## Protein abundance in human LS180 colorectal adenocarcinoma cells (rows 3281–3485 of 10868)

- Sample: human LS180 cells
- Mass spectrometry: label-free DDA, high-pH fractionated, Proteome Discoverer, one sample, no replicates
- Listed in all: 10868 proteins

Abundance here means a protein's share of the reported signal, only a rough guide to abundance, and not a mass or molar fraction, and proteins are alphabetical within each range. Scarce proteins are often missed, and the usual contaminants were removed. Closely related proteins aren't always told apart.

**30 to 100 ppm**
{"Gene name": "ABAT", "Name": "4-aminobutyrate aminotransferase, mitochondrial"}
{"Gene name": "ACOT11", "Name": "Acyl-coenzyme A thioesterase 11"}
{"Gene name": "ACSS1", "Name": "Acetyl-coenzyme A synthetase 2-like, mitochondrial"}
{"Gene name": "ACTBL2", "Name": "Beta-actin-like protein 2"}
{"Gene name": "ACTR1B", "Name": "Beta-centractin"}
{"Gene name": "ALDH3A1", "Name": "Aldehyde dehydrogenase, dimeric NADP-preferring"}
{"Gene name": "ALKBH5", "Name": "RNA demethylase ALKBH5"}
{"Gene name": "ANAPC2", "Name": "Anaphase-promoting complex subunit 2"}
{"Gene name": "ANAPC4", "Name": "Anaphase-promoting complex subunit 4"}
{"Gene name": "ANAPC5", "Name": "Anaphase-promoting complex subunit 5"}
{"Gene name": "ANKMY2", "Name": "Ankyrin repeat and MYND domain-containing protein 2"}
{"Gene name": "AP1S1", "Name": "AP-1 complex subunit sigma-1A"}
{"Gene name": "ARFGAP3", "Name": "ADP-ribosylation factor GTPase-activating protein 3"}
{"Gene name": "ARHGAP32", "Name": "Rho GTPase-activating protein 32"}
{"Gene name": "ARL2", "Name": "ADP-ribosylation factor-like protein 2"}
{"Gene name": "ARL6IP4", "Name": "ADP-ribosylation factor-like protein 6-interacting protein 4"}
{"Gene name": "ARRB1", "Name": "Beta-arrestin-1"}
{"Gene name": "ASTE1", "Name": "Single-strand DNA endonuclease ASTE1"}
{"Gene name": "ATAD1", "Name": "Outer mitochondrial transmembrane helix translocase"}
{"Gene name": "ATG7", "Name": "Ubiquitin-like modifier-activating enzyme ATG7"}
{"Gene name": "ATL2", "Name": "Atlastin-2"}
{"Gene name": "ATP6AP1", "Name": "V-type proton ATPase subunit S1"}
{"Gene name": "ATP6V1D", "Name": "V-type proton ATPase subunit D"}
{"Gene name": "ATP8B1", "Name": "Phospholipid-transporting ATPase IC"}
{"Gene name": "AUP1", "Name": "Lipid droplet-regulating VLDL assembly factor AUP1"}
{"Gene name": "BOD1L1", "Name": "Biorientation of chromosomes in cell division protein 1-like 1"}
{"Gene name": "BRD4", "Name": "Bromodomain-containing protein 4"}
{"Gene name": "BTF3L4", "Name": "Transcription factor BTF3 homolog 4"}
{"Gene name": "C8orf82", "Name": "UPF0598 protein C8orf82"}
{"Gene name": "CASP2", "Name": "Caspase-2"}
{"Gene name": "CCDC25", "Name": "Coiled-coil domain-containing protein 25"}
{"Gene name": "CCDC88C", "Name": "Protein Daple"}
{"Gene name": "CD63", "Name": "CD63 antigen"}
{"Gene name": "CDK7", "Name": "Cyclin-dependent kinase 7"}
{"Gene name": "CEACAM6", "Name": "Cell adhesion molecule CEACAM6"}
{"Gene name": "CEP43", "Name": "Centrosomal protein 43"}
{"Gene name": "CFDP1", "Name": "Craniofacial development protein 1"}
{"Gene name": "CHCHD4", "Name": "Mitochondrial intermembrane space import and assembly protein 40"}
{"Gene name": "CHMP6", "Name": "Charged multivesicular body protein 6"}
{"Gene name": "CISD1", "Name": "CDGSH iron-sulfur domain-containing protein 1"}
{"Gene name": "CNNM3", "Name": "Metal transporter CNNM3"}
{"Gene name": "COQ9", "Name": "Ubiquinone biosynthesis protein COQ9, mitochondrial"}
{"Gene name": "CPPED1", "Name": "Serine/threonine-protein phosphatase CPPED1"}
{"Gene name": "CRELD2", "Name": "Protein disulfide isomerase CRELD2"}
{"Gene name": "DDAH2", "Name": "Putative hydrolase DDAH2"}
{"Gene name": "DDB2", "Name": "DNA damage-binding protein 2"}
{"Gene name": "DDX19A", "Name": "ATP-dependent RNA helicase DDX19A"}
{"Gene name": "DERPC", "Name": "Decreased expression in renal and prostate cancer protein"}
{"Gene name": "DLG3", "Name": "Disks large homolog 3"}
{"Gene name": "DNAAF10", "Name": "Dynein axonemal assembly factor 10"}
{"Gene name": "DNAJB12", "Name": "DnaJ homolog subfamily B member 12"}
{"Gene name": "DNAJC1", "Name": "DnaJ homolog subfamily C member 1"}
{"Gene name": "DNAJC19", "Name": "Mitochondrial import inner membrane translocase subunit TIM14"}
{"Gene name": "DOP1B", "Name": "Protein DOP1B"}
{"Gene name": "DTD1", "Name": "D-aminoacyl-tRNA deacylase 1"}
{"Gene name": "DVL2", "Name": "Segment polarity protein dishevelled homolog DVL-2"}
{"Gene name": "EIF2AK4", "Name": "eIF-2-alpha kinase GCN2"}
{"Gene name": "EIF2B3", "Name": "Translation initiation factor eIF2B subunit gamma"}
{"Gene name": "ELMOD2", "Name": "ELMO domain-containing protein 2"}
{"Gene name": "ENTPD2", "Name": "Ectonucleoside triphosphate diphosphohydrolase 2"}
{"Gene name": "ERI3", "Name": "ERI1 exoribonuclease 3"}
{"Gene name": "EZH2", "Name": "Histone-lysine N-methyltransferase EZH2"}
{"Gene name": "FAM120B", "Name": "Constitutive coactivator of peroxisome proliferator-activated receptor gamma"}
{"Gene name": "FAM3D", "Name": "Protein FAM3D"}
{"Gene name": "FIS1", "Name": "Mitochondrial fission 1 protein"}
{"Gene name": "FKBP2", "Name": "Peptidyl-prolyl cis-trans isomerase FKBP2"}
{"Gene name": "FLNC", "Name": "Filamin-C"}
{"Gene name": "GALM", "Name": "Galactose mutarotase"}
{"Gene name": "GOLM2", "Name": "Protein GOLM2"}
{"Gene name": "GRHL2", "Name": "Grainyhead-like protein 2 homolog"}
{"Gene name": "GSK3A", "Name": "Glycogen synthase kinase-3 alpha"}
{"Gene name": "GSTZ1", "Name": "Maleylacetoacetate isomerase"}
{"Gene name": "HECTD3", "Name": "E3 ubiquitin-protein ligase HECTD3"}
{"Gene name": "HINT3", "Name": "Adenosine 5'-monophosphoramidase HINT3"}
{"Gene name": "HLCS", "Name": "Biotin--protein ligase"}
{"Gene name": "HNMT", "Name": "Histamine N-methyltransferase"}
{"Gene name": "IKBKG", "Name": "NF-kappa-B essential modulator"}
{"Gene name": "IRF2", "Name": "Interferon regulatory factor 2"}
{"Gene name": "IVNS1ABP", "Name": "Influenza virus NS1A-binding protein"}
{"Gene name": "JMJD1C", "Name": "Probable JmjC domain-containing histone demethylation protein 2C"}
{"Gene name": "KANK2", "Name": "KN motif and ankyrin repeat domain-containing protein 2"}
{"Gene name": "KDM5C", "Name": "Lysine-specific demethylase 5C"}
{"Gene name": "LRRFIP2", "Name": "Leucine-rich repeat flightless-interacting protein 2"}
{"Gene name": "LSM7", "Name": "U6 snRNA-associated Sm-like protein LSm7"}
{"Gene name": "LYRM7", "Name": "Complex III assembly factor LYRM7"}
{"Gene name": "MAIP1", "Name": "m-AAA protease-interacting protein 1, mitochondrial"}
{"Gene name": "MAN1B1", "Name": "Endoplasmic reticulum mannosyl-oligosaccharide 1,2-alpha-mannosidase"}
{"Gene name": "MAP2K6", "Name": "Dual specificity mitogen-activated protein kinase kinase 6"}
{"Gene name": "MECP2", "Name": "Methyl-CpG-binding protein 2"}
{"Gene name": "MED15", "Name": "Mediator of RNA polymerase II transcription subunit 15"}
{"Gene name": "MFAP1", "Name": "Microfibrillar-associated protein 1"}
{"Gene name": "MGA", "Name": "MAX gene-associated protein"}
{"Gene name": "MICAL3", "Name": "[F-actin]-monooxygenase MICAL3"}
{"Gene name": "MIER1", "Name": "Mesoderm induction early response protein 1"}
{"Gene name": "MLST8", "Name": "Target of rapamycin complex subunit LST8"}
{"Gene name": "MRPL23", "Name": "Large ribosomal subunit protein uL23m"}
{"Gene name": "MRPL34", "Name": "Large ribosomal subunit protein bL34m"}
{"Gene name": "MTMR1", "Name": "Phosphatidylinositol-3-phosphate phosphatase MTMR1"}
{"Gene name": "MYD88", "Name": "Myeloid differentiation primary response protein MyD88"}
{"Gene name": "NACC1", "Name": "Nucleus accumbens-associated protein 1"}
{"Gene name": "NADSYN1", "Name": "Glutamine-dependent NAD(+) synthetase"}
{"Gene name": "NCAPG2", "Name": "Condensin-2 complex subunit G2"}
{"Gene name": "NCSTN", "Name": "Nicastrin"}
{"Gene name": "NDC1", "Name": "Nucleoporin NDC1"}
{"Gene name": "NDUFA2", "Name": "NADH dehydrogenase [ubiquinone] 1 alpha subcomplex subunit 2"}
{"Gene name": "NDUFAF1", "Name": "Complex I intermediate-associated protein 30, mitochondrial"}
{"Gene name": "NDUFB3", "Name": "NADH dehydrogenase [ubiquinone] 1 beta subcomplex subunit 3"}
{"Gene name": "NDUFS6", "Name": "NADH dehydrogenase [ubiquinone] iron-sulfur protein 6, mitochondrial"}
{"Gene name": "NECTIN2", "Name": "Nectin-2"}
{"Gene name": "NFKB2", "Name": "Nuclear factor NF-kappa-B p100 subunit"}
{"Gene name": "NFU1", "Name": "NFU1 iron-sulfur cluster scaffold homolog, mitochondrial"}
{"Gene name": "NHERF2", "Name": "Na(+)/H(+) exchange regulatory cofactor NHE-RF2"}
{"Gene name": "NOP53", "Name": "Ribosome biogenesis protein NOP53"}
{"Gene name": "NSA2", "Name": "Ribosome biogenesis protein NSA2 homolog"}
{"Gene name": "NUB1", "Name": "NEDD8 ultimate buster 1"}
{"Gene name": "NUBP2", "Name": "Cytosolic Fe-S cluster assembly factor NUBP2"}
{"Gene name": "NUP37", "Name": "Nucleoporin Nup37"}
{"Gene name": "OSBPL3", "Name": "Oxysterol-binding protein-related protein 3"}
{"Gene name": "OTULIN", "Name": "Ubiquitin thioesterase otulin"}
{"Gene name": "OXSM", "Name": "3-oxoacyl-[acyl-carrier-protein] synthase, mitochondrial"}
{"Gene name": "P4HA2", "Name": "Prolyl 4-hydroxylase subunit alpha-2"}
{"Gene name": "PALM2AKAP2", "Name": "PALM2-AKAP2 fusion protein"}
{"Gene name": "PBXIP1", "Name": "Pre-B-cell leukemia transcription factor-interacting protein 1"}
{"Gene name": "PDE5A", "Name": "cGMP-specific 3',5'-cyclic phosphodiesterase"}
{"Gene name": "PDK3", "Name": "[Pyruvate dehydrogenase (acetyl-transferring)] kinase isozyme 3, mitochondrial"}
{"Gene name": "PEX14", "Name": "Peroxisomal membrane protein PEX14"}
{"Gene name": "PEX6", "Name": "Peroxisomal ATPase PEX6"}
{"Gene name": "PHC2", "Name": "Polyhomeotic-like protein 2"}
{"Gene name": "PIGK", "Name": "GPI-anchor transamidase"}
{"Gene name": "PIN4", "Name": "Peptidyl-prolyl cis-trans isomerase NIMA-interacting 4"}
{"Gene name": "PIR", "Name": "Pirin"}
{"Gene name": "PLP2", "Name": "Proteolipid protein 2"}
{"Gene name": "PLSCR1", "Name": "Phospholipid scramblase 1"}
{"Gene name": "PNISR", "Name": "Arginine/serine-rich protein PNISR"}
{"Gene name": "POLD2", "Name": "DNA polymerase delta subunit 2"}
{"Gene name": "POLR1F", "Name": "DNA-directed RNA polymerase I subunit RPA43"}
{"Gene name": "POLR3B", "Name": "DNA-directed RNA polymerase III subunit RPC2"}
{"Gene name": "PPP2R5A", "Name": "Serine/threonine-protein phosphatase 2A 56 kDa regulatory subunit alpha isoform"}
{"Gene name": "PRIM1", "Name": "DNA primase small subunit"}
{"Gene name": "PVR", "Name": "Poliovirus receptor"}
{"Gene name": "QPCTL", "Name": "Glutaminyl-peptide cyclotransferase-like protein"}
{"Gene name": "QSOX2", "Name": "Sulfhydryl oxidase 2"}
{"Gene name": "RAB4A", "Name": "Ras-related protein Rab-4A"}
{"Gene name": "RAB8A", "Name": "Ras-related protein Rab-8A"}
{"Gene name": "RABL6", "Name": "Rab-like protein 6"}
{"Gene name": "RAD18", "Name": "E3 ubiquitin-protein ligase RAD18"}
{"Gene name": "RBM6", "Name": "RNA-binding protein 6"}
{"Gene name": "REPIN1", "Name": "DNA-binding protein REPIN1"}
{"Gene name": "RICTOR", "Name": "Rapamycin-insensitive companion of mTOR"}
{"Gene name": "RING1", "Name": "E3 ubiquitin-protein ligase RING1"}
{"Gene name": "RIPOR1", "Name": "Rho family-interacting cell polarization regulator 1"}
{"Gene name": "RNASEH2A", "Name": "Ribonuclease H2 subunit A"}
{"Gene name": "RNASEH2B", "Name": "Ribonuclease H2 subunit B"}
{"Gene name": "RNF2", "Name": "E3 ubiquitin-protein ligase RING2"}
{"Gene name": "RPAP1", "Name": "RNA polymerase II-associated protein 1"}
{"Gene name": "RPIA", "Name": "Ribose-5-phosphate isomerase"}
{"Gene name": "RPP38", "Name": "Ribonuclease P protein subunit p38"}
{"Gene name": "RPRD1A", "Name": "Regulation of nuclear pre-mRNA domain-containing protein 1A"}
{"Gene name": "RRAS2", "Name": "Ras-related protein R-Ras2"}
{"Gene name": "SAMD1", "Name": "Sterile alpha motif domain-containing protein 1"}
{"Gene name": "SATB2", "Name": "DNA-binding protein SATB2"}
{"Gene name": "SCAF4", "Name": "SR-related and CTD-associated factor 4"}
{"Gene name": "SCD", "Name": "Stearoyl-CoA desaturase"}
{"Gene name": "SELENOO", "Name": "Protein adenylyltransferase SelO, mitochondrial"}
{"Gene name": "SETD7", "Name": "Histone-lysine N-methyltransferase SETD7"}
{"Gene name": "SF3B5", "Name": "Splicing factor 3B subunit 5"}
{"Gene name": "SH3GLB1", "Name": "Endophilin-B1"}
{"Gene name": "SLC7A1", "Name": "High affinity cationic amino acid transporter 1"}
{"Gene name": "SMYD3", "Name": "Histone-lysine N-methyltransferase SMYD3"}
{"Gene name": "SORBS3", "Name": "Vinexin"}
{"Gene name": "SPG7", "Name": "Mitochondrial inner membrane m-AAA protease component paraplegin"}
{"Gene name": "SRFBP1", "Name": "Serum response factor-binding protein 1"}
{"Gene name": "STXBP5", "Name": "Syntaxin-binding protein 5"}
{"Gene name": "TAB1", "Name": "TGF-beta-activated kinase 1 and MAP3K7-binding protein 1"}
{"Gene name": "TATDN1", "Name": "Deoxyribonuclease TATDN1"}
{"Gene name": "TBC1D10B", "Name": "TBC1 domain family member 10B"}
{"Gene name": "TBC1D24", "Name": "TBC1 domain family member 24"}
{"Gene name": "TCF25", "Name": "Ribosome quality control complex subunit TCF25"}
{"Gene name": "TK1", "Name": "Thymidine kinase, cytosolic"}
{"Gene name": "TMEM126A", "Name": "Transmembrane protein 126A"}
{"Gene name": "TMLHE", "Name": "Trimethyllysine dioxygenase, mitochondrial"}
{"Gene name": "TNIK", "Name": "TRAF2 and NCK-interacting protein kinase"}
{"Gene name": "TONSL", "Name": "Tonsoku-like protein"}
{"Gene name": "TP53", "Name": "Cellular tumor antigen p53"}
{"Gene name": "TRAF2", "Name": "TNF receptor-associated factor 2"}
{"Gene name": "TRMU", "Name": "Mitochondrial tRNA-specific 2-thiouridylase 1"}
{"Gene name": "TSC2", "Name": "Tuberin"}
{"Gene name": "TTC38", "Name": "Tetratricopeptide repeat protein 38"}
{"Gene name": "TXLNG", "Name": "Gamma-taxilin"}
{"Gene name": "TXN2", "Name": "Thioredoxin, mitochondrial"}
{"Gene name": "UBA5", "Name": "Ubiquitin-like modifier-activating enzyme 5"}
{"Gene name": "UBXN4", "Name": "UBX domain-containing protein 4"}
{"Gene name": "UEVLD", "Name": "Ubiquitin-conjugating enzyme E2 variant 3"}
{"Gene name": "VPS26B", "Name": "Vacuolar protein sorting-associated protein 26B"}
{"Gene name": "VPS35L", "Name": "VPS35 endosomal protein-sorting factor-like"}
{"Gene name": "VPS45", "Name": "Vacuolar protein sorting-associated protein 45"}
{"Gene name": "WDR62", "Name": "WD repeat-containing protein 62"}
{"Gene name": "XRCC4", "Name": "DNA repair protein XRCC4"}
{"Gene name": "ZFYVE16", "Name": "Zinc finger FYVE domain-containing protein 16"}
{"Gene name": "ZNF148", "Name": "Zinc finger protein 148"}
{"Gene name": "ZNF185", "Name": "Zinc finger protein 185"}
{"Gene name": "ZNF318", "Name": "Zinc finger protein 318"}
{"Gene name": "ZNFX1", "Name": "NFX1-type zinc finger-containing protein 1"}
{"Gene name": "ZNRD2", "Name": "Protein ZNRD2"}
{"Gene name": "ZPR1", "Name": "Zinc finger protein ZPR1"}